== Drosophila melanogaster mip120 – Protein lin-54 homolog ==

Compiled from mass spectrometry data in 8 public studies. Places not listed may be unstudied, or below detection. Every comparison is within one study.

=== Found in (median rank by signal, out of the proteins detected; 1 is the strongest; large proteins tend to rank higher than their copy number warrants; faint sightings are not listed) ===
  prepupa: #420 of 6900 (1 study)
  larva: #400 of 5000 (1 study)
  head: #2700 of 5800 (2 studies, 2100 to 3200)
  S2R+ cells: #2800 of 4200 (1 study)

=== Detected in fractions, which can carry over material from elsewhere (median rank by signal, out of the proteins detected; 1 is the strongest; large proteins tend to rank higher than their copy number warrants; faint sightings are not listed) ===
  Kc167 cells, nucleus: #650 of 3600 (1 study)

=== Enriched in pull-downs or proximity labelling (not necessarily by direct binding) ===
  DNA pull-downs of in vitro assembled chromatin from Drosophila melanogaster embryo extract incubated with adult head nuclear extract | meta-loop anchor L34_A39 DNA vs control DNA pull-down | 2.4× (n=3)
  anti-dCoREST pull-downs from nuclear extracts of Drosophila melanogaster S2 cells | anti-dCoREST pull-down vs IgG control | 6.5× (n=4)
  nuclear extracts of Drosophila S2 cells | hangover-FLAG anti-FLAG IP vs untagged control anti-FLAG IP | 5.4× (n=3)
  nuclear extracts of Drosophila S2 cells | hangover-GFP anti-GFP IP vs untagged control anti-GFP IP | 9.7× (n=3)